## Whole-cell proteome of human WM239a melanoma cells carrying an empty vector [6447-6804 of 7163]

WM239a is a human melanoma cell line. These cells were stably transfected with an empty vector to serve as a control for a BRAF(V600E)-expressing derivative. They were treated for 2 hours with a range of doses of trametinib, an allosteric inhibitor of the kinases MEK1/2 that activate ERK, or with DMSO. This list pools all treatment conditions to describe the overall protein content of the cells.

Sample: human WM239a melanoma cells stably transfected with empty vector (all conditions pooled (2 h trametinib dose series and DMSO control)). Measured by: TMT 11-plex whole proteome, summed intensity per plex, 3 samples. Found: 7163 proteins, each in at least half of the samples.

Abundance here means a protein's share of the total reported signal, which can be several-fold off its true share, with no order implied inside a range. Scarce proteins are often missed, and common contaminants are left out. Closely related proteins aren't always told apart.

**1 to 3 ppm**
* AGFG2, Arf-GAP domain and FG repeat-containing protein 2 [O95081]
* ALDH5A1, Succinate-semialdehyde dehydrogenase, mitochondrial [P51649]
* ALX1, ALX homeobox protein 1 [Q15699]
* APPBP2, Amyloid protein-binding protein 2 [Q92624]
* ARFRP1, ADP-ribosylation factor-related protein 1 [Q13795]
* ARHGAP32, Rho GTPase-activating protein 32 [A7KAX9]
* ARL13B, ADP-ribosylation factor-like protein 13B [Q3SXY8]
* ATF2, Cyclic AMP-dependent transcription factor ATF-2 [P15336]
* BBLN, Bublin coiled-coil protein [Q9BUW7]
* BIRC5, Baculoviral IAP repeat-containing protein 5 [O15392]
* CCDC97, Coiled-coil domain-containing protein 97 [Q96F63]
* CCM2, Cerebral cavernous malformations 2 protein [Q9BSQ5]
* CD200, OX-2 membrane glycoprotein [P41217]
* CTU1, Cytoplasmic tRNA 2-thiolation protein 1 [Q7Z7A3]
* CYLD, Ubiquitin carboxyl-terminal hydrolase CYLD [Q9NQC7]
* DPH1, 2-(3-amino-3-carboxypropyl)histidine synthase subunit 1 [Q9BZG8]
* DTWD1, tRNA-uridine aminocarboxypropyltransferase 1 [Q8N5C7]
* EPHA5, Ephrin type-A receptor 5 [P54756]
* FAM83D, Protein FAM83D [Q9H4H8]
* FKRP, Ribitol 5-phosphate transferase FKRP [Q9H9S5]
* GGACT, Gamma-glutamylaminecyclotransferase [Q9BVM4]
* HECTD4, Probable E3 ubiquitin-protein ligase HECTD4 [Q9Y4D8]
* KLHL42, Kelch-like protein 42 [Q9P2K6]
* LRP6, Low-density lipoprotein receptor-related protein 6 [O75581]
* LZTR1, Leucine-zipper-like transcriptional regulator 1 [Q8N653]
* MAPK7, Mitogen-activated protein kinase 7 [Q13164]
* MARCHF6, E3 ubiquitin-protein ligase MARCHF6 [O60337]
* MASTL, Serine/threonine-protein kinase greatwall [Q96GX5]
* MFSD6, Major facilitator superfamily domain-containing protein 6 [Q6ZSS7]
* MRTFA, Myocardin-related transcription factor A [Q969V6]
* MSRB3, Methionine-R-sulfoxide reductase B3 [Q8IXL7]
* NAB1, NGFI-A-binding protein 1 [Q13506]
* NECTIN1, Nectin-1 [Q15223]
* NPHP3, Nephrocystin-3 [Q7Z494]
* PAPOLG, Poly(A) polymerase gamma [Q9BWT3]
* PRDM10, PR domain zinc finger protein 10 [Q9NQV6]
* RAB11FIP2, Rab11 family-interacting protein 2 [Q7L804]
* RBM4B, RNA-binding protein 4B [Q9BQ04]
* RNF145, RING finger protein 145 [Q96MT1]
* RNF7, RING-box protein 2 [Q9UBF6]
* SAMD9L, Sterile alpha motif domain-containing protein 9-like [Q8IVG5]
* SHFL, Shiftless antiviral inhibitor of ribosomal frameshifting protein [Q9NUL5]
* SLC16A4, Monocarboxylate transporter 5 [O15374]
* SPATA20, Spermatogenesis-associated protein 20 [Q8TB22]
* SPRED2, Sprouty-related, EVH1 domain-containing protein 2 [Q7Z698]
* TBC1D22B, TBC1 domain family member 22B [Q9NU19]
* TGM2, Protein-glutamine gamma-glutamyltransferase 2 [P21980]
* TSEN2, tRNA-splicing endonuclease subunit Sen2 [Q8NCE0]
* TYK2, Non-receptor tyrosine-protein kinase TYK2 [P29597]
* UNC93B1, Protein unc-93 homolog B1 [Q9H1C4]
* VGLL4, Transcription cofactor vestigial-like protein 4 [Q14135]
* ZNF507, Zinc finger protein 507 [Q8TCN5]

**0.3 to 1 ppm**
* ABITRAM, Protein Abitram [Q9NX38]
* ADISSP, Adipose-secreted signaling protein [Q9GZN8]
* AGRN, Agrin [O00468]
* AHNAK2, Protein AHNAK2 [Q8IVF2]
* ALAS1, 5-aminolevulinate synthase, non-specific, mitochondrial [P13196]
* ALG10B/ALG10, Dol-P-Glc:Glc(2)Man(9)GlcNAc(2)-PP-Dol alpha-1,2-glucosyltransferase [Q5I7T1]
* ANKRD49, Ankyrin repeat domain-containing protein 49 [Q8WVL7]
* ANTKMT, Adenine nucleotide translocase lysine N-methyltransferase [Q9BQD7]
* ANTXR1, Anthrax toxin receptor 1 [Q9H6X2]
* AP4M1, AP-4 complex subunit mu-1 [O00189]
* APOLD1, Apolipoprotein L domain-containing protein 1 [Q96LR9]
* ARHGEF17, Rho guanine nucleotide exchange factor 17 [Q96PE2]
* ARMH3, Armadillo-like helical domain-containing protein 3 [Q5T2E6]
* ARNT, Aryl hydrocarbon receptor nuclear translocator [P27540]
* ARRB2, Beta-arrestin-2 [P32121]
* ARRDC1, Arrestin domain-containing protein 1 [Q8N5I2]
* ATF6B, Cyclic AMP-dependent transcription factor ATF-6 beta [Q99941]
* ATG13, Autophagy-related protein 13 [O75143]
* ATP8B2, Phospholipid-transporting ATPase ID [P98198]
* ATRIP, ATR-interacting protein [Q8WXE1]
* ATXN7, Ataxin-7 [O15265]
* B4GALT4, Beta-1,4-galactosyltransferase 4 [O60513]
* B4GALT6, Beta-1,4-galactosyltransferase 6 [Q9UBX8]
* BCAM, Basal cell adhesion molecule [P50895]
* BLOC1S4, Biogenesis of lysosome-related organelles complex 1 subunit 4 [Q9NUP1]
* BLTP2, Bridge-like lipid transfer protein family member 2 [Q14667]
* BLTP3A, Bridge-like lipid transfer protein family member 3A [Q6BDS2]
* BNIP3L, BCL2/adenovirus E1B 19 kDa protein-interacting protein 3-like [O60238]
* BOLA1, BolA-like protein 1 [Q9Y3E2]
* BRD9, Bromodomain-containing protein 9 [Q9H8M2]
* BRPF3, Bromodomain and PHD finger-containing protein 3 [Q9ULD4]
* BTD, Biotinidase [P43251]
* BUB1, Mitotic checkpoint serine/threonine-protein kinase BUB1 [O43683]
* C11orf96, Uncharacterized protein C11orf96 [Q7Z7L8]
* C18orf21, UPF0711 protein C18orf21 [Q32NC0]
* C19orf12, Protein C19orf12 [Q9NSK7]
* CAB39L, Calcium-binding protein 39-like [Q9H9S4]
* CABLES1, CDK5 and ABL1 enzyme substrate 1 [Q8TDN4]
* CACNA2D1, Voltage-dependent calcium channel subunit alpha-2/delta-1 [P54289]
* CACUL1, CDK2-associated and cullin domain-containing protein 1 [Q86Y37]
* CADPS2, Calcium-dependent secretion activator 2 [Q86UW7]
* CAMKK2, Calcium/calmodulin-dependent protein kinase kinase 2 [Q96RR4]
* CBS, Cystathionine beta-synthase [P35520]
* CCDC117, Coiled-coil domain-containing protein 117 [Q8IWD4]
* CCDC82, Coiled-coil domain-containing protein 82 [Q8N4S0]
* CCNC, Cyclin-C [P24863]
* CCNL2, Cyclin-L2 [Q96S94]
* CDC25C, M-phase inducer phosphatase 3 [P30307]
* CDK16, Cyclin-dependent kinase 16 [Q00536]
* CENPM, Centromere protein M [Q9NSP4]
* CENPS, Centromere protein S [Q8N2Z9]
* CEP76, Centrosomal protein of 76 kDa [Q8TAP6]
* CGREF1, Cell growth regulator with EF hand domain protein 1 [Q99674]
* CHFR, E3 ubiquitin-protein ligase CHFR [Q96EP1]
* CHKB, Choline/ethanolamine kinase [Q9Y259]
* CLDND1, Claudin domain-containing protein 1 [Q9NY35]
* CNTROB, Centrobin [Q8N137]
* COPRS, Coordinator of PRMT5 and differentiation stimulator [Q9NQ92]
* COPZ2, Coatomer subunit zeta-2 [Q9P299]
* CRTC2, CREB-regulated transcription coactivator 2 [Q53ET0]
* DNAL4, Dynein axonemal light chain 4 [O96015]
* DNASE1L1, Deoxyribonuclease-1-like 1 [P49184]
* DNMT3A, DNA (cytosine-5)-methyltransferase 3A [Q9Y6K1]
* DROSHA, Ribonuclease 3 [Q9NRR4]
* DUS1L, tRNA-dihydrouridine(16/17) synthase [NAD(P)(+)]-like [Q6P1R4]
* DUSP11, RNA/RNP complex-1-interacting phosphatase [O75319]
* DUSP23, Dual specificity protein phosphatase 23 [Q9BVJ7]
* DUSP6, Dual specificity protein phosphatase 6 [Q16828]
* DVL3, Segment polarity protein dishevelled homolog DVL-3 [Q92997]
* DYNC1I1, Cytoplasmic dynein 1 intermediate chain 1 [O14576]
* EBF1/EBF3, Transcription factor COE1 [Q9UH73]
* EMB, Embigin [Q6PCB8]
* ENDOG, Endonuclease G, mitochondrial [Q14249]
* ENPP1, Ectonucleotide pyrophosphatase/phosphodiesterase family member 1 [P22413]
* ENTPD5, Nucleoside diphosphate phosphatase ENTPD5 [O75356]
* ENTR1, Endosome-associated-trafficking regulator 1 [Q96C92]
* ESRRA, Steroid hormone receptor ERR1 [P11474]
* EVI5, Ecotropic viral integration site 5 protein homolog [O60447]
* EXTL1, Exostosin-like 1 [Q92935]
* EXTL2, Exostosin-like 2 [Q9UBQ6]
* F2R, Proteinase-activated receptor 1 [P25116]
* FAM118A, Protein FAM118A [Q9NWS6]
* FAM20C, Extracellular serine/threonine protein kinase FAM20C [Q8IXL6]
* FAM50B, Protein FAM50B [Q9Y247]
* FAM89A, Protein FAM89A [Q96GI7]
* FBXL12, F-box/LRR-repeat protein 12 [Q9NXK8]
* FBXO4, F-box only protein 4 [Q9UKT5]
* FBXW2, F-box/WD repeat-containing protein 2 [Q9UKT8]
* FER, Tyrosine-protein kinase Fer [P16591]
* FGD1, FYVE, RhoGEF and PH domain-containing protein 1 [P98174]
* FGFR1OP2, FGFR1 oncogene partner 2 [Q9NVK5]
* FHIP1B, FHF complex subunit HOOK-interacting protein 1B [Q8N612]
* FOXJ3, Forkhead box protein J3 [Q9UPW0]
* GAREM1, GRB2-associated and regulator of MAPK protein 1 [Q9H706]
* GATAD1, GATA zinc finger domain-containing protein 1 [Q8WUU5]
* GGNBP2, Gametogenetin-binding protein 2 [Q9H3C7]
* GIGYF1, GRB10-interacting GYF protein 1 [O75420]
* GLB1L2, Beta-galactosidase-1-like protein 2 [Q8IW92]
* GLI2, Zinc finger protein GLI2 [P10070]
* GLRX2, Glutaredoxin-2, mitochondrial [Q9NS18]
* GORAB, RAB6-interacting golgin [Q5T7V8]
* GRAMD1A, Protein Aster-A [Q96CP6]
* GRK6, G protein-coupled receptor kinase 6 [P43250]
* GSE1, Genetic suppressor element 1 [Q14687]
* GTF2H5, General transcription factor IIH subunit 5 [Q6ZYL4]
* GTF3C6, General transcription factor 3C polypeptide 6 [Q969F1]
* GTPBP8, GTP-binding protein 8 [Q8N3Z3]
* GTSE1, G2 and S phase-expressed protein 1 [Q9NYZ3]
* HAUS1, HAUS augmin-like complex subunit 1 [Q96CS2]
* HDAC8, Histone deacetylase 8 [Q9BY41]
* HDDC3, Guanosine-3',5'-bis(diphosphate) 3'-pyrophosphohydrolase MESH1 [Q8N4P3]
* HOMER1, Homer protein homolog 1 [Q86YM7]
* HOXB4, Homeobox protein Hox-B4 [P17483]
* HOXD8/HOXC8/HOXB8, Homeobox protein Hox-D8 [P13378]
* HPSE, Heparanase [Q9Y251]
* HTR2B, 5-hydroxytryptamine receptor 2B [P41595]
* ICMT, Protein-S-isoprenylcysteine O-methyltransferase [O60725]
* IFIT2, Interferon-induced protein with tetratricopeptide repeats 2 [P09913]
* IFT88, Intraflagellar transport protein 88 homolog [Q13099]
* IGFBP2, Insulin-like growth factor-binding protein 2 [P18065]
* IMPA2, Inositol monophosphatase 2 [O14732]
* INO80C, INO80 complex subunit C [Q6PI98]
* ITGB8, Integrin beta-8 [P26012]
* ITPKC, Inositol-trisphosphate 3-kinase C [Q96DU7]
* JADE2, E3 ubiquitin-protein ligase Jade-2 [Q9NQC1]
* JARID2, Protein Jumonji [Q92833]
* KANSL1, KAT8 regulatory NSL complex subunit 1 [Q7Z3B3]
* KAT5, Histone acetyltransferase KAT5 [Q92993]
* KBTBD4, Kelch repeat and BTB domain-containing protein 4 [Q9NVX7]
* KCTD18, BTB/POZ domain-containing protein KCTD18 [Q6PI47]
* KCTD9, BTB/POZ domain-containing protein KCTD9 [Q7L273]
* KDM5B, Lysine-specific demethylase 5B [Q9UGL1]
* KIAA0753, Protein moonraker [Q2KHM9]
* KLHL11, Kelch-like protein 11 [Q9NVR0]
* KLHL9, Kelch-like protein 9 [Q9P2J3]
* KMT2B, Histone-lysine N-methyltransferase 2B [Q9UMN6]
* KYNU, Kynureninase [Q16719]
* L3MBTL2, Lethal(3)malignant brain tumor-like protein 2 [Q969R5]
* LCORL, Ligand-dependent nuclear receptor corepressor-like protein [Q8N3X6]
* LDAF1, Lipid droplet assembly factor 1 [Q96B96]
* LETMD1, LETM1 domain-containing protein 1 [Q6P1Q0]
* LIPT1, Lipoyl amidotransferase LIPT1, mitochondrial [Q9Y234]
* LMF1, Lipase maturation factor 1 [Q96S06]
* LMTK2, Serine/threonine-protein kinase LMTK2 [Q8IWU2]
* LRCH2, Leucine-rich repeat and calponin homology domain-containing protein 2 [Q5VUJ6]
* LRRC1, Leucine-rich repeat-containing protein 1 [Q9BTT6]
* LRRC42, Leucine-rich repeat-containing protein 42 [Q9Y546]
* MAD2L2, Mitotic spindle assembly checkpoint protein MAD2B [Q9UI95]
* MAGEC2, Melanoma-associated antigen C2 [Q9UBF1]
* MAP3K1, Mitogen-activated protein kinase kinase kinase 1 [Q13233]
* MAPDA, N6-Methyl-AMP deaminase [Q6DHV7]
* MAPK8/MAPK10, Mitogen-activated protein kinase 8 [P45983]
* MED13, Mediator of RNA polymerase II transcription subunit 13 [Q9UHV7]
* MED31, Mediator of RNA polymerase II transcription subunit 31 [Q9Y3C7]
* MED7, Mediator of RNA polymerase II transcription subunit 7 [O43513]
* MEIS1/MEIS3P1/MEIS3P2/…, Homeobox protein Meis1 [O00470]
* METTL17, Ribosome assembly protein METTL17, mitochondrial [Q9H7H0]
* MEX3D, RNA-binding protein MEX3D [Q86XN8]
* MFSD14B, Hippocampus abundant transcript-like protein 1 [Q5SR56]
* MIA, Melanoma-derived growth regulatory protein [Q16674]
* MIS18A, Protein Mis18-alpha [Q9NYP9]
* MMP8, Neutrophil collagenase [P22894]
* MNT, Max-binding protein MNT [Q99583]
* MOCS1, Molybdenum cofactor biosynthesis protein 1 [Q9NZB8]
* MSANTD2, Myb/SANT-like DNA-binding domain-containing protein 2 [Q6P1R3]
* MSL1, Male-specific lethal 1 homolog [Q68DK7]
* MTERF1, Transcription termination factor 1, mitochondrial [Q99551]
* MTFR1L, Mitochondrial fission regulator 1-like [Q9H019]
* MTMR3, Phosphatidylinositol-3,5-bisphosphate 3-phosphatase MTMR3 [Q13615]
* MYO9A, Unconventional myosin-IXa [B2RTY4]
* NAAA, N-acylethanolamine-hydrolyzing acid amidase [Q02083]
* NACC2, Nucleus accumbens-associated protein 2 [Q96BF6]
* NAF1, H/ACA ribonucleoprotein complex non-core subunit NAF1 [Q96HR8]
* NAP1L5, Nucleosome assembly protein 1-like 5 [Q96NT1]
* NFX1, Transcriptional repressor NF-X1 [Q12986]
* NKAPD1, Uncharacterized protein NKAPD1 [Q6ZUT1]
* NLRX1, NLR family member X1 [Q86UT6]
* NME6, Nucleoside diphosphate kinase 6 [O75414]
* NOL3, Nucleolar protein 3 [O60936]
* NPHP4, Nephrocystin-4 [O75161]
* NPRL2, GATOR1 complex protein NPRL2 [Q8WTW4]
* NR2F6, Nuclear receptor subfamily 2 group F member 6 [P10588]
* NRDE2, Nuclear exosome regulator NRDE2 [Q9H7Z3]
* NUDT18, 8-oxo-dGDP phosphatase NUDT18 [Q6ZVK8]
* NUDT6, Nucleoside diphosphate-linked moiety X motif 6 [P53370]
* OBI1, ORC ubiquitin ligase 1 [Q5W0B1]
* PAAT, ATPase PAAT [Q9H8K7]
* PAGE1, P antigen family member 1 [O75459]
* PALS1, Protein PALS1 [Q8N3R9]
* PARD6G, Partitioning defective 6 homolog gamma [Q9BYG4]
* PCDHB13, Protocadherin beta-13 [Q9Y5F0]
* PDCD7, Programmed cell death protein 7 [Q8N8D1]
* PGS1, CDP-diacylglycerol--glycerol-3-phosphate 3-phosphatidyltransferase, mitochondrial [Q32NB8]
* PHAF1, Phagosome assembly factor 1 [Q9BSU1]
* PHF21A, PHD finger protein 21A [Q96BD5]
* PHTF2, Protein PHTF2 [Q8N3S3]
* PHYKPL, 5-phosphohydroxy-L-lysine phospho-lyase [Q8IUZ5]
* PIGA, Phosphatidylinositol N-acetylglucosaminyltransferase subunit A [P37287]
* PIP5K1C, Phosphatidylinositol 4-phosphate 5-kinase type-1 gamma [O60331]
* PLPP1, Phospholipid phosphatase 1 [O14494]
* PLSCR3, Phospholipid scramblase 3 [Q9NRY6]
* POLK, DNA polymerase kappa [Q9UBT6]
* POLR1H, DNA-directed RNA polymerase I subunit RPA12 [Q9P1U0]
* POLR3H, DNA-directed RNA polymerase III subunit RPC8 [Q9Y535]
* POLR3K, DNA-directed RNA polymerase III subunit RPC10 [Q9Y2Y1]
* POMT2, Protein O-mannosyl-transferase 2 [Q9UKY4]
* PPM1H, Protein phosphatase 1H [Q9ULR3]
* PRKD3, Serine/threonine-protein kinase D3 [O94806]
* PRXL2B, Prostamide/prostaglandin F synthase [Q8TBF2]
* PSMC3IP, Homologous-pairing protein 2 homolog [Q9P2W1]
* PTCH1, Protein patched homolog 1 [Q13635]
* PTOV1, Prostate tumor-overexpressed gene 1 protein [Q86YD1]
* PUS3, tRNA pseudouridine(38/39) synthase [Q9BZE2]
* PYGO2, Pygopus homolog 2 [Q9BRQ0]
* RAB17, Ras-related protein Rab-17 [Q9H0T7]
* RAD51AP1, RAD51-associated protein 1 [Q96B01]
* RBL1, Retinoblastoma-like protein 1 [P28749]
* RC3H1, Roquin-1 [Q5TC82]
* RCBTB1, RCC1 and BTB domain-containing protein 1 [Q8NDN9]
* RCBTB2, RCC1 and BTB domain-containing protein 2 [O95199]
* RCCD1, RCC1 domain-containing protein 1 [A6NED2]
* REL, Proto-oncogene c-Rel [Q04864]
* RGS20, Regulator of G-protein signaling 20 [O76081]
* RHBDD3, Rhomboid domain-containing protein 3 [Q9Y3P4]
* RHOJ, Rho-related GTP-binding protein RhoJ [Q9H4E5]
* RIC8B, Chaperone Ric-8B [Q9NVN3]
* RMI2, RecQ-mediated genome instability protein 2 [Q96E14]
* RNF11, RING finger protein 11 [Q9Y3C5]
* RNF138, E3 ubiquitin-protein ligase RNF138 [Q8WVD3]
* RNF169, E3 ubiquitin-protein ligase RNF169 [Q8NCN4]
* RNF6, E3 ubiquitin-protein ligase RNF6 [Q9Y252]
* RNPC3, RNA-binding region-containing protein 3 [Q96LT9]
* RSPRY1, RING finger and SPRY domain-containing protein 1 [Q96DX4]
* RUFY3, Protein RUFY3 [Q7L099]
* SAT2, Thialysine N-epsilon-acetyltransferase [Q96F10]
* SCML2, Sex comb on midleg-like protein 2 [Q9UQR0]
* SEC14L1, SEC14-like protein 1 [Q92503]
* SHQ1, Protein SHQ1 homolog [Q6PI26]
* SINHCAF, SIN3-HDAC complex-associated factor [Q9NP50]
* SIRT6, NAD-dependent protein deacylase sirtuin-6 [Q8N6T7]
* SKP2, S-phase kinase-associated protein 2 [Q13309]
* SLC20A2, Sodium-dependent phosphate transporter 2 [Q08357]
* SLC25A30, Kidney mitochondrial carrier protein 1 [Q5SVS4]
* SLC25A44, Solute carrier family 25 member 44 [Q96H78]
* SLC37A3, Sugar phosphate exchanger 3 [Q8NCC5]
* SLC38A7, Sodium-coupled neutral amino acid transporter 7 [Q9NVC3]
* SLC9A7, Sodium/hydrogen exchanger 7 [Q96T83]
* SNAPC5, snRNA-activating protein complex subunit 5 [O75971]
* SNRNP48, U11/U12 small nuclear ribonucleoprotein 48 kDa protein [Q6IEG0]
* SOX8, Transcription factor SOX-8 [P57073]
* SP4, Transcription factor Sp4 [Q02446]
* SPINDOC, Spindlin interactor and repressor of chromatin-binding protein [Q9BUA3]
* SRD5A3, Polyprenal reductase [Q9H8P0]
* SREBF1, Sterol regulatory element-binding protein 1 [P36956]
* STAT5B, Signal transducer and activator of transcription 5B [P51692]
* SUCO, SUN domain-containing ossification factor [Q9UBS9]
* SUFU, Suppressor of fused homolog [Q9UMX1]
* SUPT7L, STAGA complex 65 subunit gamma [O94864]
* SZT2, KICSTOR complex protein SZT2 [Q5T011]
* TAB3, TGF-beta-activated kinase 1 and MAP3K7-binding protein 3 [Q8N5C8]
* TBC1D2B, TBC1 domain family member 2B [Q9UPU7]
* TBC1D8B, TBC1 domain family member 8B [Q0IIM8]
* TCF20, Transcription factor 20 [Q9UGU0]
* TFE3, Transcription factor E3 [P19532]
* TGDS, dTDP-D-glucose 4,6-dehydratase [O95455]
* TLE3, Transducin-like enhancer protein 3 [Q04726]
* TMEM104, Transmembrane protein 104 [Q8NE00]
* TMEM106A, Transmembrane protein 106A [Q96A25]
* TMEM177, Transmembrane protein 177 [Q53S58]
* TMEM185B/TMEM185A, Transmembrane protein 185B [Q9H7F4]
* TMEM94, Transmembrane protein 94 [Q12767]
* TNRC6A, Trinucleotide repeat-containing gene 6A protein [Q8NDV7]
* TPCN1, Two pore channel protein 1 [Q9ULQ1]
* TRAF4, TNF receptor-associated factor 4 [Q9BUZ4]
* TRAPPC14, Trafficking protein particle complex subunit 14 [Q8WVR3]
* TRAPPC2B/TRAPPC2, Trafficking protein particle complex subunit 2B [P0DI82]
* TREX1, Three-prime repair exonuclease 1 [Q9NSU2]
* TRIT1, tRNA dimethylallyltransferase [Q9H3H1]
* TRMT61B, tRNA (adenine(58)-N(1))-methyltransferase, mitochondrial [Q9BVS5]
* TTC21B, Tetratricopeptide repeat protein 21B [Q7Z4L5]
* TTC33, Tetratricopeptide repeat protein 33 [Q6PID6]
* TTK, Dual specificity protein kinase TTK [P33981]
* TUBA4A, Tubulin alpha-4A chain [P68366]
* TUBGCP6, Gamma-tubulin complex component 6 [Q96RT7]
* UBN1, Ubinuclein-1 [Q9NPG3]
* UHRF2, E3 ubiquitin-protein ligase UHRF2 [Q96PU4]
* UNC119, Protein unc-119 homolog A [Q13432]
* UNG, Uracil-DNA glycosylase [P13051]
* UVSSA, UV-stimulated scaffold protein A [Q2YD98]
* VHL, von Hippel-Lindau disease tumor suppressor [P40337]
* VRK3, Serine/threonine-protein kinase VRK3 [Q8IV63]
* WASHC2C, WASH complex subunit 2C [Q9Y4E1]
* WDR24, GATOR2 complex protein WDR24 [Q96S15]
* WDR76, WD repeat-containing protein 76 [Q9H967]
* WWP1, NEDD4-like E3 ubiquitin-protein ligase WWP1 [Q9H0M0]
* XXYLT1, Xyloside xylosyltransferase 1 [Q8NBI6]
* YAE1, Protein YAE1 homolog [Q9NRH1]
* YBEY, Endoribonuclease YbeY [P58557]
* ZBTB11, Zinc finger and BTB domain-containing protein 11 [O95625]
* ZBTB40, Zinc finger and BTB domain-containing protein 40 [Q9NUA8]
* ZER1, Protein zer-1 homolog [Q7Z7L7]
* ZNF292, Zinc finger protein 292 [O60281]
* ZNF444, Zinc finger protein 444 [Q8N0Y2]
* ZNF608, Zinc finger protein 608 [Q9ULD9]
* ZNF703, Zinc finger protein 703 [Q9H7S9]
* ZNHIT3, Zinc finger HIT domain-containing protein 3 [Q15649]